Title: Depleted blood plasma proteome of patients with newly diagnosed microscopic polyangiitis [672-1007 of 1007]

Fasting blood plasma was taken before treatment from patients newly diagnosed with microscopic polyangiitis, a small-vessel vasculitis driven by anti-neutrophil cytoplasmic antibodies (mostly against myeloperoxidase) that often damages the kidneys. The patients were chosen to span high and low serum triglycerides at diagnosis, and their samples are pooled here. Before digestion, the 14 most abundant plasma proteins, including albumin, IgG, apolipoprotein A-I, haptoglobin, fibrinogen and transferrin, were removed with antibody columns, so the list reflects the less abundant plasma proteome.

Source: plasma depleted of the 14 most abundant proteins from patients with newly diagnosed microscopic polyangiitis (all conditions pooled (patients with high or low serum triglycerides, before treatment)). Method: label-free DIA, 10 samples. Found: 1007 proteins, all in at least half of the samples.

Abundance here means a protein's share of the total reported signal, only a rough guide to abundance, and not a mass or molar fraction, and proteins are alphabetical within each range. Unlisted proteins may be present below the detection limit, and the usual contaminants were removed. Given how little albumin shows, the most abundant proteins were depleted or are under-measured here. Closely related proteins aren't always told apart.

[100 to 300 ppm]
ACLY
ACO1
ACTN4
ADGRF5
AKR1A1
ANTXR1
ANTXR2
ANXA2
B3GNT8
BIN2
C1QTNF5
CAMP
CCT6A
CCT7
CHGB
CILP
CKMT1A
CNTFR
CORO1C
CRHBP
CTSG
CTSS
CTTN
DCBLD2
DCXR
DPEP2
EHD3
ELOB
ERP29
ESD
FCGBP
GLOD4
GMFG
HDHD2
HSPB1
IDH1
IDH2
ITGB1
KCTD12
KIT
L1CAM
LDLR
MDH2
MGAT5
MTHFD1
MYH1
MYOC
NENF
NPEPPS
OLFML3
PA2G4
PCDH1
PDIA4
PDLIM5
PGM2
PLD3
PM20D1
PPP1CA
PSMA3
PSMC1
PSMD2
PTPN6
RAB1B
RECK
RPS4X
RTN4RL2
SARS1
SERPINE1
SIRPB1
STAB1
TXNRD1
UBA1
UMOD
VIM
XPO7

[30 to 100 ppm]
ADAM15
AGRN
AHSP
AK1
AK2
AKAP12
ALAD
ALDH16A1
ALDH1A1
ALOX12
ANXA1
ANXA3
ANXA6
ANXA7
ARHGAP18
ARRB1
ASL
ATF6
ATP5F1B
ATP6V1A
BASP1
BHMT
BLVRA
BMP1
BPGM
CA6
CAB39
CALD1
CAND1
CANX
CAPN2
CAPZB
CAVIN2
CBLN2
CBR1
CCT5
CD74
CD84
CDH17
CDH2
CDH6
CDHR2
CILP2
CKB
CLEC14A
CNN2
COL12A1
COL14A1
COL3A1
COL5A1
COL6A1
COPA
CPB1
CPD
CPM
CR1
CR2
CSF1
CSK
CSPG4
CTHRC1
CTSB
CTSC
CYFIP1
CYRIB
DCBLD1
DCTD
DDB1
DIAPH1
DLST
DNM1L
DPP4
DPYSL2
DTD1
EFEMP2
EGFR
EIF5A
EMILIN1
ERP44
F8
FABP4
FABP5
FBLN2
FCRL5
FDPS
FGFBP2
FGFR4
FOLR2
FSTL1
FSTL3
FYB1
G6PD
GBE1
GDA
GLDN
GLO1
GLRX3
GP1BB
GPT
GPX1
GRB2
GSTM1
HBG1
HK1
HMCN1
HPD
HPSE
IGDCC4
IL1R2
IL6R
ILK
IQGAP2
ITGA1
ITGA5
ITGAM
ITGB3
KDR
KPNB1
LAMA3
LAMB2
LAMC1
LCP2
LILRA2
LMNA
LTBP1
LTBP2
MAN2B1
MANBA
ME1
MEGF9
MEPE
MMP9
MMRN1
MPIG6B
MPP1
MRC2
NAP1L4
NCK2
NELL2
NHERF1
NME2P1
NME3
NRCAM
NUCB1
OSCAR
PABPC1
PDCD6IP
PDGFRB
PDIA5
PFKP
PGAM1
PGLS
PGLYRP1
PKHD1L1
PLEC
PLXNB1
PLXNB2
PNLIP
PPM1F
PPP1CC
PPP1R7
PRAP1
PREP
PRKAR1A
PRKCA
PSMA1
PSMA5
PSMB8
PSTPIP2
PTPRB
PTPRC
PTPRK
PTPRS
PTPRZ1
PYGB
PYGL
QSOX2
RAB11A
RAB27B
RELN
RNASET2
RNPEP
ROCK2
RRAS
RTN4
S100A14
S100A16
SCG3
SDK1
SELENBP1
SEMA4D
SERPINA12
SERPINB6
SEZ6L2
SFTPB
SIGLEC5
SLC2A1
SLC2A3
SMPDL3A
SNCA
SNX12
SOD1
SOD2
SPINT1
SPTA1
STIP1
STRAP
SUSD5
TARS1
TCP1
TFPI
TGFBR3
TIE1
TNN
TPD52L2
TPM2
TRHDE
TXNL1
UBE2K
UGGT1
UGP2
UROD
WDR44
XPO1

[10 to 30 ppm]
ACAT2
ADH1B
ANK1
BSG
CAPZA2
CCN3
CDH11
CES1
CPNE1
CZIB
ECI1
ESYT1
FAT1
GMPR
HAGH
HARS1
HPCAL1
HSPD1
IGHV2-70D
IGHV5-51
ITIH5
LMAN1
MAPK14
MYLK
NAP1L1
NDST1
NID2
NSFL1C
PLA2G15
PRL
SMS
SND1
TPSB2
VASP

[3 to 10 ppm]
LRP11
MFAP5
RAB14